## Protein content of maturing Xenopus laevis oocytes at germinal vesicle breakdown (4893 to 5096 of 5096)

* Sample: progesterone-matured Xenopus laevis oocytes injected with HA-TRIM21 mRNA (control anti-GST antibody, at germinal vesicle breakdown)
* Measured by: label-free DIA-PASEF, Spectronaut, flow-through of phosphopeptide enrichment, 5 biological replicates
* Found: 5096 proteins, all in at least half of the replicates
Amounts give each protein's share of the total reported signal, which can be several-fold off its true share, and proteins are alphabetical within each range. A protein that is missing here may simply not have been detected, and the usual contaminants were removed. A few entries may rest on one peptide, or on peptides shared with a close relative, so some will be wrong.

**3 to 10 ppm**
abcd3.S (ATP binding cassette subfamily D member 3 S homeolog isoform X3); abcf1.L (ATP-binding cassette sub-family F member 1); abcf3.L (ATP-binding cassette sub-family F member 3); adnp.S (Activity-dependent neuroprotector Homeobox protein); akirin1-a (Akirin-1A); akr1a1 (Aldo-keto reductase family 1 member A1); aplf.L (Aprataxin and PNK-like factor isoform X1); atr (Serine/threonine-protein kinase atr); bcas3.L (Breast carcinoma-amplified sequence 3 isoform X4); bicc1-b/bicc1-a (Protein bicaudal C homolog 1-B); c3h12orf4.L (Uncharacterized protein LOC379131 isoform X1); cabin1.L (Calcineurin-binding protein cabin-1 isoform X1); ccnb2.L (G2/mitotic-specific cyclin-B2); chd8.L (Chromodomain-helicase-DNA-binding protein 8).
dnajc13.L (DnaJ homolog subfamily C member 13 isoform X1); ears2.S (Probable glutamate--tRNA ligase, mitochondrial); eef1akmt1 (EEF1A lysine methyltransferase 1); eef1d.S (Elongation factor 1-delta); emc1 (ER membrane protein complex subunit 1); eps15l1.S (Epidermal growth factor receptor pathway substrate 15-like 1 S homeolog isoform X5); fxr1-b (RNA-binding protein fxr1-B); gcc1.S (GRIP and coiled-coil domain containing 1 S homeolog isoform X1); gcfc2.S (Intron Large complex component GCFC2); gtf2f2 (General transcription factor IIF subunit 2); gusb.S (Beta-glucuronidase); hdgf.S (Uncharacterized protein LOC432316 isoform X1); hdhd3 (Haloacid dehalogenase-like hydrolase domain-containing protein 3); hectd1.S (E3 ubiquitin-protein ligase).
ice2.L (Little elongation complex subunit 2 isoform X1); ints2.S (Integrator complex subunit 2 S homeolog isoform X1); itln1al.L (Intelectin-1-like); katnb1 (Katanin p80 WD40 repeat-containing subunit B1); lin54.S (protein lin-54 homolog); lmbrd1 (Lysosomal cobalamin transport escort protein LMBD1); LOC100127300 (Protein S100); LOC108702581 (Brefeldin A-inhibited guanine nucleotide-exchange protein 2); LOC108704246 (Oocyte Zinc finger protein XlCOF7.1-like isoform X1); LOC108705086 (long-chain-fatty-acid--CoA ligase); LOC108707919 (Fanconi anemia group B protein); LOC108709808 (Formin-like protein 3 isoform X5); memo1 (Protein MEMO1); mettl14 (N(6)-adenosine-methyltransferase non-catalytic subunit METTL14).
mettl18.S (protein-histidine N-methyltransferase); MGC84076 (Endoplasmic reticulum transmembrane protein); mki67.L (Proliferation marker protein Ki-67 isoform X1); mtch2.S (Mitochondrial carrier homolog 2 isoform X1); mtmr10-b (Myotubularin-related protein 10-B); nsrp1.L (Nuclear speckle splicing regulatory protein 1); nxf1.L (Nuclear RNA export factor 1); oxr1 (Oxidation resistance protein 1); pacsin2 (Protein kinase C and casein kinase substrate in neurons protein 2); pcid2 (PCI domain-containing protein 2); pdpr.S (Pyruvate dehydrogenase phosphatase regulatory subunit, mitochondrial); pkd1l1.L (Polycystic kidney disease protein 1-like 1 isoform X2); poldip3.L (Uncharacterized protein LOC734419 isoform X1); ppm1g.L (Protein phosphatase 1G).
rabepk (Rab9 effector protein with kelch motifs); rnf2-a/rnf2-b (E3 ubiquitin-protein ligase RING2-A); scaf11.S (Uncharacterized protein LOC100127298 isoform X1); setd7 (Histone-lysine N-methyltransferase SETD7); sfpq.L (Splicing factor, proline- and glutamine-rich); srpx.L (Sushi repeat-containing protein SRPX isoform X1); syncrip.L (Heterogeneous nuclear ribonucleoprotein Q isoform X1); tacc1.L (Transforming acidic coiled-coil-containing protein 1 isoform X6); tlk1.L (Serine/threonine-protein kinase tousled-like 1); ube4a.S (Ubiquitin conjugation factor E4 A); uso1.S (General vesicular transport factor p115); utp20.L (Small subunit processome component 20 homolog isoform X1); wac.S (WW domain-containing adapter protein with coiled-coil isoform X1); wdr82-b/wdr82-a (WD repeat-containing protein 82-B).
XB5732857.S (Periphilin-1 isoform X3); XB5765006.S (Uncharacterized protein LOC414660); XB5907626.L (Liver-type fatty acid-binding protein); XELAEV_18007956mg (GRAM domain-containing protein); XELAEV_18008050mg (non-specific serine/threonine protein kinase); XELAEV_18011268mg (NADH dehydrogenase [ubiquinone] 1 beta subcomplex subunit 4); XELAEV_18011792mg (18S rRNA (Guanine-N(7))-methyltransferase); XELAEV_18013039mg (EF-hand domain-containing protein); XELAEV_18014052mg (Serpin H1); XELAEV_18035207mg (methylenetetrahydrofolate reductase (NADPH)); XELAEV_18035517mg (Carotenoid-cleaving dioxygenase, mitochondrial); XELAEV_18037800mg (Bcl-2 Bcl-2 homology region 1-3 domain-containing protein); XELAEV_18039867mg (Synaptosomal-associated protein); XELAEV_18040001mg (V-SNARE coiled-coil homology domain-containing protein).
XELAEV_18046393mg (mitogen-activated protein kinase kinase); zc3h18.L (Zinc finger CCCH domain-containing protein 18 isoform X1).

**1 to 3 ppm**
acacb.S (acetyl-CoA carboxylase); actn1.L (Alpha-actinin-1); adam10.L (Disintegrin and metalloproteinase domain-containing protein 10); aifm2 (Ferroptosis suppressor protein 1); alkbh8.S (Alkylated DNA repair protein alkB homolog 8); anln (Anillin); ap3s2.S (AP complex subunit sigma); appl1.S (DCC-interacting protein 13-alpha isoform X2); arfgap2.L (ADP-ribosylation factor GTPase-activating protein 2); arfgef1.S (Brefeldin A-inhibited guanine nucleotide-exchange protein 1 isoform X2); arrb2.L (Arrestin red cell); bcl9.L (BCL9 transcription coactivator L homeolog isoform X3); bcl9.S (B-cell CLL/lymphoma 9 protein isoform X1); c2orf49 (Ashwin); cab39l.L (Calcium-binding protein 39-like); ccdc186.S (Coiled-coil domain-containing protein 186); cebpz.L (CCAAT enhancer binding protein zeta L homeolog); cwf19l2.L (CWF19 like cell cycle control factor 2 L homeolog isoform X1); ehmt1.L (Histone-lysine N-methyltransferase EHMT1 isoform X6); espl1.S (separase); fastkd2.L (FAST kinase domain-containing protein 2, mitochondrial); furin (Furin-1); gigyf2.L (GRB10-interacting GYF protein 2-like isoform X1); gsk3a.S ([tau protein] kinase); hps4.L (HPS4, biogenesis of lysosomal organelles complex 3 subunit 2 L homeolog isoform X1); hyal1.L (Hyaluronidase); ift70a (Intraflagellar transport protein 70A); ints12 (Integrator complex subunit 12); kif2a.S (Kinesin-like protein); larp7.L (La-related protein 7).
ldlrap1-a (Low density lipoprotein receptor adapter protein 1-A); lima1.S (LIM domain and actin-binding protein 1 isoform X1); lin28b.L (Protein lin-28 homolog B-like isoform X4); LOC108695689 (Zyxin); LOC108698654 (F-box only protein 27); LOC108703091 (Cytoglobin isoform X2); LOC108705395 (Plexin-B3-like isoform X2); LOC108716231 (E1A-binding protein p400 isoform X4); LOC108717829 (Protein FAM98A); LOC733229 (DNA helicase); marcksl1.S (MARCKS-like 1 S homeolog); mbp.S (Myelin basic protein); mcm8 (DNA helicase MCM8); mdm4 (Protein Mdm4); med15 (Mediator of RNA polymerase II transcription subunit 15); MGC115706 (Uncharacterized protein LOC734618 isoform X1); MGC84007 (Dihydroxyacetone phosphate acyltransferase); mon1b.S (Vacuolar fusion protein MON1 homolog); mprip.S (Protein outspread isoform X1); nip7 (60S ribosome subunit biogenesis protein NIP7 homolog); nrbf2.S (Nuclear receptor-binding factor 2 isoform X2); nubpl.L (Iron-sulfur protein NUBPL); nudt17 (m7GpppN-mRNA hydrolase NUDT17); papola-a (Poly(A) polymerase alpha-A); pikfyve.L (1-phosphatidylinositol 3-phosphate 5-kinase isoform X3); por.S (NADPH--cytochrome P450 reductase); prdm8.L (PR domain zinc finger protein 8 isoform X1); prkca.S (Protein kinase C); ptma-b (Prothymosin alpha-B); ptprs.S (protein-tyrosine-phosphatase).
pum1.S (Pumilio homolog 1); qser1.L (Glutamine and serine-rich protein 1-like isoform X3); r3hdm2.L (R3H domain containing 2 L homeolog isoform X3); rabep1.L (Rab GTPase-binding effector protein 1 isoform X2); romo1 (Reactive oxygen species modulator 1); sec16a.S (Protein transport protein sec16); serpinb1.S (Leukocyte elastase inhibitor-like); sf3a1.S (splicing factor 3A subunit 1-like); shpk.L (Sedoheptulokinase); shq1.L (Protein SHQ1 homolog); slc25a4.S (ADP/ATP translocase); smarcad1.S (SWI/SNF-related matrix-associated actin-dependent regulator of chromatin subfamily A containing DEAD/H box 1 isoform X1); sp1.S (Transcription factor Sp1); srgap2.S (SLIT-ROBO Rho GTPase-activating protein 2 isoform X1); srpk3.S (non-specific serine/threonine protein kinase); sycp2l (Synaptonemal complex protein 2-like); tada1 (Transcriptional adapter 1); tbk1 (Serine/threonine-protein kinase TBK1); trir.L (Uncharacterized protein LOC734591 isoform X1); trmt2a.L (tRNA (uracil(54)-C(5))-methyltransferase); tsnare1.L (t-SNARE domain-containing protein 1-like isoform X1); tubgcp3.L (Gamma-tubulin complex component); ubr7.S (E3 ubiquitin-protein ligase UBR7); urod.L (Uroporphyrinogen decarboxylase); vrk1.S (non-specific serine/threonine protein kinase); wwp2.S (E3 ubiquitin-protein ligase); XELAEV_18007639mg (Ig-like domain-containing protein); XELAEV_18010200mg (AU RNA binding protein/enoyl-CoA hydratase); XELAEV_18010928mg (Cyclin N-terminal domain-containing protein); XELAEV_18011361mg (Aquaporin-3).
XELAEV_18023505mg (Uncharacterized protein); XELAEV_18027647mg (Structural maintenance of chromosomes protein); XELAEV_18030190mg (Cathepsin B); XELAEV_18031640mg (Transmembrane protein 14C); XELAEV_18042255mg (POF1B actin binding protein); XELAEV_18044612mg (RING-type E3 ubiquitin transferase); XELAEV_18046188mg (C2H2-type domain-containing protein); zc3h11a.S (Zinc finger CCCH-type containing 11A S homeolog isoform X1); zfp91.S (E3 ubiquitin-protein ligase ZFP91 isoform X2); znf609.S (Zinc finger protein 609 isoform X1).

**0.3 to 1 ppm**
c7h8orf76.L (Uncharacterized protein C8orf76 isoform X1); cdc20.L (Cell division cycle 20 L homeolog isoform X1); cdca3 (Cell division cycle-associated protein 3); hmga2.S (High mobility group protein HMGI-C isoform X3); LOC108700468 (Kinectin isoform X2); mars2 (Methionine--tRNA ligase, mitochondrial); med31-a (Mediator of RNA polymerase II transcription subunit 31-A); ube2b.L (Ubiquitin-conjugating enzyme E2 B); XB5795058.S (Coiled-coil domain-containing protein 115); XELAEV_18005008mg (DNA-directed RNA polymerase subunit); XELAEV_18007079mg (Ig-like domain-containing protein); XELAEV_18007677mg (Synaptosomal-associated protein 29).
XELAEV_18016974mg (Hyaluronan-mediated motility receptor C-terminal domain-containing protein); XELAEV_18031043mg (UBC core domain-containing protein); XELAEV_18041513mg (Surfeit locus protein 4); zyx.S (Zyxin).

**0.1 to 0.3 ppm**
cfap298-b (Cilia- and flagella-associated protein 298-B); XELAEV_18003918mg (S1 motif domain-containing protein).